**NAP1L1 (Nucleosome assembly protein 1-like 1), Homo sapiens (entries 1 to 258 of 1292)**

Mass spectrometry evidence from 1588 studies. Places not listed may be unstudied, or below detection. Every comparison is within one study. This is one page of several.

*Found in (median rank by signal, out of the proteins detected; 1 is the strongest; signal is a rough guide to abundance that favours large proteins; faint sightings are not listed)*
143B cells [#46 of 4500 (1 study)]
HEK293T cells (Homo sapiens with Severe acute respiratory syndrome coronavirus 2) [#59 of 5200 (1 study)]
B-ALL cells [#37 of 1800 (1 study)]
NT2 cells [#76 of 6100 (2 studies, 62 to 89)]
HMC3 cells [#88 of 8200 (1 study)]
HEK293 Flp-In cells [#91 of 8400 (1 study)]
SK-N-BE(2)-C cells [#71 of 4700 (1 study)]
diffuse intrinsic pontine glioma cells [#54 of 2600 (1 study)]
MNT-1 cells [#80 of 5800 (2 studies, 45 to 120)]
Flp-In 293 cells [#94 of 7700 (1 study)]
LPS141 cells [#100 of 8200 (1 study)]
NCI-H660 cells [#110 of 9500 (1 study)]
1321N1 cells [#130 of 11000 (1 study)]
Caki-1 cells [#58 of 2200 (3 studies, 58 to 120)]
OMM2.5 cells [#72 of 3400 (1 study)]
BLM cells [#110 of 7700 (1 study)]
COR-L24 cells [#120 of 8500 (1 study)]
OVCAR-3 cells [#110 of 7300 (3 studies, 110 to 600)]
OVCAR-8 cells [#100 of 6000 (3 studies, 95 to 260)]
NT2-D1 cells [#91 of 4800 (1 study)]
ALL-SIL cells [#80 of 3300 (1 study)]
KARPAS-45 cells [#81 of 3400 (1 study)]
A375R cells [#110 of 5600 (1 study)]
PANC-1 cells [#110 of 5300 (9 studies, middle half 67 to 140)]
glioma stem cells [#120 of 7000 (3 studies, 110 to 200)]
PEER cells [#85 of 3400 (1 study)]
NCI-H2030 cells [#120 of 6500 (2 studies, 67 to 170)]
SK-MEL-147 cells [#130 of 8000 (1 study)]
SK-MEL-2 cells [#140 of 8000 (1 study)]
HPB-ALL cells [#88 of 3200 (1 study)]
PANC-1 and stellate cell co-culture [#73 of 2200 (1 study)]
ECRF24 cells [#93 of 3300 (1 study)]
iPSC-derived cardiomyocyte differentiation culture [#110 of 4400 (1 study)]
SeAx cells [#97 of 3500 (1 study)]
Flp-In T-REx 293 cells [#150 of 8300 (1 study)]
IMR-32 cells [#94 of 3200 (1 study)]
iPSC-derived endothelial cells [#140 of 6700 (1 study)]
RC-K8 cells [#150 of 7800 (1 study)]
ACHN cells [#100 of 3400 (1 study)]
MDA-MB-436 cells [#70 of 1600 (1 study)]
HUVEC-CS cells [#130 of 5900 (1 study)]
colon cancer cells [#140 of 6100 (1 study)]
T47D cells [#120 of 4300 (8 studies, middle half 110 to 230)]
HFFF-TERT fibroblasts (Homo sapiens with human cytomegalovirus) [#140 of 5800 (1 study)]
CCRF-CEM cells [#110 of 3600 (1 study)]
T-REx-293 cells [#150 of 7100 (2 studies)]
P12-ICHIKAWA cells [#110 of 3300 (1 study)]
H441 cells [#160 of 7600 (3 studies, 150 to 1100)]
HMy2.C1R cells [#170 of 7700 (1 study)]
Panc 10.05 cells [#140 of 5500 (1 study)]
NLF cells [#120 of 3600 (1 study)]
neural stem cells [#180 of 8400 (2 studies, 110 to 250)]
RCC4 cells [#160 of 6300 (1 study)]
H1299 cells [#170 of 7300 (3 studies, 160 to 1700)]
A549-ACE2 cells (Homo sapiens with Severe acute respiratory syndrome-related coronavirus) [#150 of 5700 (1 study)]
BE(2)-C cells [#150 of 5400 (2 studies, 72 to 220)]
LOUCY cells [#120 of 3600 (1 study)]
SW1990 cells [#170 of 7000 (1 study)]
WPMY-1 cells [#110 of 3100 (1 study)]
HSB-2 cells [#120 of 3300 (1 study)]
SUP-T1 cells [#110 of 2700 (2 studies, 60 to 150)]
triple-negative breast cancer cells [#98 of 2300 (1 study)]
Huh7 cells (Homo sapiens with Poliovirus) [#90 of 1800 (1 study)]
A549 cells (Homo sapiens with Influenza B virus) [#160 of 5300 (1 study)]
pluripotent stem cells [#160 of 5600 (1 study)]
HEK293A cells [#150 of 4400 (1 study)]
lentoid bodies [#210 of 8700 (1 study)]
MelJuSo cells [#160 of 5000 (2 studies, 110 to 210)]
AC16 cells [#180 of 6500 (2 studies, 170 to 190)]
EBC-1 cells [#160 of 5000 (2 studies, 130 to 190)]
RS4;11 cells [#170 of 5800 (1 study)]
Ramos cells [#150 of 4500 (5 studies, 110 to 400)]
MOLT-16 cells [#130 of 3400 (1 study)]
RD cells [#200 of 7700 (2 studies, 160 to 250)]
iPSC-derived midbrain progenitor cells [#190 of 6700 (1 study)]
SK-HEP-1 cells [#140 of 3600 (1 study)]
SQ20B cells [#130 of 3200 (1 study)]
OV81.2 cells [#200 of 7200 (1 study)]
786-O cells [#100 of 1900 (2 studies, 96 to 110)]
KG-1 cells [#180 of 6000 (1 study)]
kidney organoids [#150 of 3800 (2 studies, 140 to 160)]
frontal lobe [#130 of 3000 (1 study)]
cultured breast cell line [#200 of 6900 (1 study)]
KG-1a cells [#190 of 6000 (1 study)]
Huh7 xenograft tumor (Homo sapiens with Mus musculus) [#160 of 4400 (1 study)]
Ewing sarcoma cells [#210 of 7300 (1 study)]
SU-DIPGXIII cells [#130 of 2600 (1 study)]
A549-ACE2 cells (Homo sapiens with Severe acute respiratory syndrome coronavirus 2) [#190 of 5700 (3 studies, 150 to 740)]
NCI-H1650 cells [#140 of 3300 (1 study)]
JHOC-5 cells [#210 of 6900 (2 studies, 200 to 210)]
A1847 cells [#170 of 4400 (1 study)]
H1688 cells [#120 of 2200 (1 study)]
LUHMES cells [#180 of 4700 (2 studies, 78 to 270)]
HGEK-16 gingival keratinocytes (Homo sapiens with Aggregatibacter aphrophilus) [#150 of 3300 (1 study)]
MOLT-4 cells [#190 of 5600 (2 studies, 180 to 200)]
SK-MEL-239 cells [#180 of 4700 (1 study)]
A549-ACE2 cells [#200 of 5700 (3 studies, 140 to 880)]
BT40 cells [#180 of 4600 (1 study)]
OCI-AML5 cells [#200 of 5900 (1 study)]
choroid plexus organoids [#210 of 6300 (1 study)]
IMR-90 cells [#230 of 7500 (1 study)]
brain organoids (Homo sapiens with Oropouche virus) [#200 of 5200 (1 study)]
OPM-2 cells [#240 of 8100 (1 study)]
induced pluripotent stem cells [#220 of 7000 (20 studies, middle half 150 to 550)]
LP-1 cells [#240 of 8100 (1 study)]
iPSC-derived neural stem cells (Homo sapiens with Dengue virus) [#100 of 1500 (1 study)]
DAOY cells [#210 of 5900 (2 studies, 100 to 320)]
SNU-387 cells [#220 of 6300 (2 studies, 150 to 290)]
Huh7 cells (Homo sapiens with Zika virus) [#120 of 1800 (1 study)]
HCC1937 cells [#180 of 4100 (1 study)]
Caki-2 cells [#130 of 2100 (2 studies, 96 to 160)]
dermal lymphatic endothelial cells [#190 of 4600 (1 study)]
C1R cells [#130 of 2200 (1 study)]
JeKo-1 cells [#210 of 5500 (1 study)]
iPSC-derived neural stem cells [#110 of 1500 (1 study)]
HGEK-16 gingival keratinocytes (Homo sapiens with Aggregatibacter actinomycetemcomitans) [#160 of 3300 (1 study)]
endothelial colony forming cells [#260 of 8300 (1 study)]
cholangiocytes [#250 of 7500 (1 study)]
OVSAHO cells [#200 of 5000 (1 study)]
neural stem cell spheroids [#150 of 2600 (1 study)]
QBI-293 cells [#240 of 7000 (1 study)]
iPSC-derived neural stem cells (Homo sapiens with Zika virus) [#120 of 1500 (1 study)]
ML-2 cells [#230 of 5800 (1 study)]
ES-2 cells [#210 of 4800 (1 study)]
MDA-MB-231 cells [#200 of 4100 (40 studies, middle half 130 to 330)]
Expi293F cells [#180 of 3400 (1 study)]
WM-266-4 cells [#150 of 2500 (1 study)]
EGI-1 cells [#240 of 5800 (1 study)]
NBL-S cells [#190 of 3900 (1 study)]
hTERT RPE-1 cells [#260 of 7100 (3 studies, 180 to 270)]
HGEK-16 gingival keratinocytes [#170 of 3100 (1 study)]
HMEC-1 cells [#180 of 3300 (1 study)]
RPMI-8226 cells [#220 of 4900 (3 studies, 190 to 580)]
coronary artery endothelial cells [#200 of 3900 (4 studies, 140 to 480)]
A549 cells (Homo sapiens with Severe acute respiratory syndrome coronavirus 2) [#210 of 4100 (4 studies, 120 to 870)]
LN-18 cells [#160 of 2300 (1 study)]
trophectoderm-like cells [#310 of 8600 (1 study)]
H4 neuroglioma cells [#190 of 3500 (1 study)]
K562 cells [#250 of 5900 (24 studies, middle half 160 to 520)]
Mast97 cells [#310 of 8700 (1 study)]
A375 cells [#250 of 5600 (16 studies, middle half 180 to 280)]
BeWo b30 cells [#210 of 4000 (1 study)]
telencephalic organoids [#260 of 5900 (1 study)]
olfactory neuroepithelial cells [#180 of 2900 (1 study)]
451Lu cells [#210 of 4000 (1 study)]
H9 embryonic stem cells [#230 of 4600 (1 study)]
DU145 cells [#270 of 6200 (2 studies, 190 to 340)]
platelets [#190 of 3100 (7 studies, 100 to 490)]
SKOV3-IP1 cells [#270 of 6300 (1 study)]
2102Ep cells [#190 of 3200 (1 study)]
Patu-T cells [#180 of 2800 (1 study)]
HK-2 cells (Homo sapiens with Severe acute respiratory syndrome coronavirus 2) [#230 of 4300 (1 study)]
SK-OV-3 cells [#220 of 3900 (5 studies, 73 to 870)]
HGEK-16 gingival keratinocytes (Homo sapiens with Aggregatibacter aphrophilus with Aggregatibacter actinomycetemcomitans) [#200 of 3300 (1 study)]
PEO1 cells [#280 of 6300 (1 study)]
PLB-985 cells [#270 of 5900 (1 study)]
HEK293T cells [#240 of 4700 (50 studies, middle half 110 to 400)]
AC16 cells (Homo sapiens with Severe acute respiratory syndrome coronavirus 2) [#230 of 4400 (1 study)]
Huh-7 Lunet cells [#180 of 2700 (1 study)]
HEK293 cells [#260 of 5400 (53 studies, middle half 200 to 440)]
2-cell embryo [#280 of 6100 (1 study)]
MAST109 cells [#330 of 8700 (1 study)]
T24 cells [#240 of 4400 (4 studies, 180 to 280)]
DLD-1 cells [#220 of 3800 (9 studies, middle half 160 to 250)]
HCT-15 cells [#280 of 5900 (2 studies, 170 to 380)]
NCI-H1975 cells [#270 of 5500 (2 studies, 120 to 410)]
NB4 cells [#280 of 6000 (1 study)]
SD-1 cells [#270 of 5700 (1 study)]
neural progenitor cells [#230 of 4000 (6 studies, 120 to 450)]
fibroblasts (Homo sapiens with human cytomegalovirus) [#300 of 6600 (1 study)]
germinal vesicle oocytes [#280 of 6000 (1 study)]
A2780 cells [#290 of 6100 (4 studies, 130 to 400)]
ERα-CALUX cells [#250 of 4700 (1 study)]
dental pulp stem cells [#240 of 4400 (1 study)]
HPAC cells [#180 of 2400 (3 studies, 160 to 320)]
A431/CCKBR cells [#220 of 3500 (1 study)]
RPE1 cells [#200 of 3000 (6 studies, 100 to 300)]
cardiac organoids [#270 of 5200 (2 studies, 240 to 300)]
PNT1A cells [#270 of 5300 (1 study)]
cardiac fibroblasts [#210 of 3200 (2 studies, 160 to 260)]
U2OS cells [#260 of 4800 (20 studies, middle half 200 to 430)]
DKFZ-BT40 cells [#290 of 5600 (1 study)]
LS174T cells [#260 of 4700 (2 studies, 220 to 310)]
prostate cancer organoids [#320 of 7100 (1 study)]
LM3 cells [#280 of 5300 (1 study)]
microglia [#330 of 7200 (1 study)]
adipose-derived stem cells [#220 of 3100 (1 study)]
SNU-475 cells [#130 of 1000 (1 study)]
teratoma [#230 of 3400 (1 study)]
KGN cells [#250 of 4100 (3 studies, 98 to 310)]
JSQ-3 cells [#230 of 3300 (1 study)]
AGS cells [#290 of 5300 (3 studies, 280 to 420)]
PC-3 cells [#310 of 5800 (10 studies, middle half 260 to 740)]
ChiPS4 cells [#250 of 3900 (1 study)]
SH-SY5Y cells [#340 of 7100 (16 studies, middle half 220 to 720)]
HT-1080 cells [#290 of 5000 (5 studies, 85 to 4300)]
HEL92.1.7 cells [#310 of 5800 (1 study)]
OSU-CLL cells [#120 of 840 (1 study)]
OCI-AML3 cells [#290 of 5100 (2 studies, 220 to 360)]
HBEC3-KT cells [#280 of 4600 (1 study)]
metastatic pancreatic ductal adenocarcinoma tumor [#340 of 7000 (1 study)]
trophectoderm stem cells [#220 of 3000 (1 study)]
brain endothelial cells [#380 of 8500 (1 study)]
KCNR cells [#380 of 8700 (1 study)]
PSN1 cells [#390 of 8900 (1 study)]
BT12 cells [#200 of 2400 (1 study)]
bone marrow mesenchymal progenitor cells [#240 of 3500 (1 study)]
iPSC-derived cardiac cells [#340 of 6800 (1 study)]
blastocyst [#310 of 5800 (1 study)]
LS1034 cells [#370 of 7900 (1 study)]
OCI-AML2 cells [#320 of 6100 (1 study)]
iPSC-derived myoblasts [#310 of 5700 (1 study)]
PL-21 cells [#310 of 5700 (1 study)]
Jurkat cells [#290 of 5000 (18 studies, middle half 140 to 480)]
Kasumi-1 cells [#300 of 5000 (2 studies, 180 to 410)]
A549 cells [#330 of 6100 (32 studies, middle half 200 to 560)]
SCC61 cells [#240 of 3300 (1 study)]
H1792 cells [#230 of 2900 (1 study)]
cerebral organoids [#310 of 5400 (9 studies, middle half 180 to 330)]
RPTEC/TERT1 cells [#250 of 3300 (2 studies, 200 to 290)]
giant cell tumor of bone cells [#360 of 7000 (1 study)]
PL45 cells [#210 of 2500 (1 study)]
HT-29 cells [#360 of 7100 (6 studies, 210 to 2200)]
SK-N-SH cells (Homo sapiens with Severe acute respiratory syndrome coronavirus 2) [#300 of 4600 (1 study)]
H1975 cells [#240 of 3000 (1 study)]
SK-BR-3 cells [#330 of 5600 (3 studies, 180 to 980)]
pancreatic cancer cells [#350 of 6300 (3 studies, 91 to 1900)]
CaOV3 cells [#310 of 5000 (1 study)]
iPSC-derived astrocytes [#370 of 6800 (4 studies, 240 to 1200)]
iPSC-derived cardiomyocytes [#300 of 4600 (8 studies, middle half 210 to 400)]
MM.1S cells [#330 of 5600 (8 studies, middle half 190 to 900)]
cardiac microtissue [#260 of 3300 (1 study)]
H226 cells [#250 of 3100 (1 study)]
SUM159PT cells [#330 of 5600 (6 studies, 130 to 690)]
MDA-MB-415 cells [#280 of 4000 (1 study)]
naive pluripotent stem cells [#300 of 4300 (1 study)]
SW620 cells [#320 of 5000 (6 studies, 180 to 1400)]
intrahepatic cholangiocarcinoma cell lines [#230 of 2700 (1 study)]
UM-UC-3 cells [#290 of 4100 (2 studies, 260 to 320)]
NIH:OVCAR-3 cells [#320 of 4900 (1 study)]
A549 cells (Homo sapiens with Influenza A virus) [#380 of 7100 (4 studies, 230 to 1300)]
MOLM-13 cells [#320 of 4800 (4 studies, 160 to 470)]
SIG-M5 cells [#350 of 5800 (1 study)]
kidney endothelial cells [#420 of 8500 (1 study)]
blood platelets [#230 of 2600 (4 studies, 160 to 250)]
GAMG cells [#390 of 7000 (2 studies, 230 to 540)]
cardiac endothelial cells [#420 of 8400 (1 study)]
fibroblasts (Homo sapiens with Murine respirovirus) [#400 of 7300 (1 study)]
HL-60 cells [#310 of 4600 (6 studies, 250 to 450)]
EOL-1 cells [#360 of 5900 (1 study)]
gingiva [#180 of 1400 (1 study)]
astrocytes [#300 of 4000 (3 studies, 300 to 1300)]
double-positive cells [#360 of 5800 (1 study)]
iPSC-derived podocytes [#280 of 3400 (1 study)]
HCT116 cells [#340 of 5100 (34 studies, middle half 280 to 520)]
BEAS-2B cells [#240 of 2500 (3 studies, 210 to 260)]
SUIT-2 cells [#230 of 2300 (2 studies, 200 to 260)]
brain microvascular endothelial cells [#340 of 4900 (5 studies, 280 to 530)]